# Os06g0334300 Os06g0334300 protein in Oryza sativa

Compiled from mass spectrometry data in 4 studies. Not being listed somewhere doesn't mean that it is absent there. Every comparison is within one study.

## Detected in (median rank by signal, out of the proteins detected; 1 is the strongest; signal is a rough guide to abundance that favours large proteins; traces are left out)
- leaf  rank 2000 of 7500 (3 studies, 1900 to 4700)
- seed  rank 2400 of 6000 (1 study)
- shoot  rank 2600 of 4300 (1 study)
- shoot (Oryza sativa with Rhizoctonia solani)  rank 3000 of 4300 (1 study)

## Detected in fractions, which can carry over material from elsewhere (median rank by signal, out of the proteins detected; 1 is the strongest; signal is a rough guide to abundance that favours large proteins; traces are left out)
- shoot, extracellular vesicles  rank 1100 of 3900 (1 study)